**Metabolites in spent culture medium of human BT-474 breast cancer cells after 24 h DMSO vehicle (HILIC, negative ion mode)**

BT-474 is a HER2-amplified human breast cancer cell line. The cells were grown in RPMI-1640 with dialyzed fetal bovine serum and given DMSO alone for 24 h, after which the medium was collected. These are the vehicle controls for a dose series of LW6, a compound first described as a HIF-1 inhibitor and later reported to inhibit mitochondrial malate dehydrogenase. Small polar metabolites were measured by targeted HILIC LC-MS/MS in negative ion mode.

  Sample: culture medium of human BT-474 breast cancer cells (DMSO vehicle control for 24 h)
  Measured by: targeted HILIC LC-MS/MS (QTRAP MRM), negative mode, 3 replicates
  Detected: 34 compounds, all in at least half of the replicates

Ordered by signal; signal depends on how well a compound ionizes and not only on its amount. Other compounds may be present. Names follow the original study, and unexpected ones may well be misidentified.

rank	molecule
1	Glucose
2	Arginine
3	Glutamic acid
4	Aspartic acid
5	Cystine
6	Pyroglutamic acid
7	beta-Alanine
8	Asparagine
9	Phenylalanine
10	Lactic acid
11	Formic acid
12	Alanine
13	Palmitic acid
14	Malic acid
15	Pyruvic acid
16	myo-Inositol
17	3-Hydroxybutyric acid
18	Xanthine
19	Taurine
20	2-Oxoglutaric acid
21	Uric acid
22	Folic acid
23	Succinic acid
24	Sorbitol
25	Fumaric acid
26	Uridine
27	Citrulline
28	2-Hydroxybutyric acid
29	Xanthosine
30	Glycerol 2-phosphate
31	Trehalose
32	Oxaloacetic acid
33	NAD+
34	Riboflavin

Mannose and glucose give the strongest signals; mannose is not an RPMI-1640 component, so its signal may partly reflect the isomeric glucose. They are followed by nutrients supplied by RPMI-1640, such as arginine, glutamic acid, aspartic acid and cystine. Lactic and pyruvic acid are mostly products released by the cells.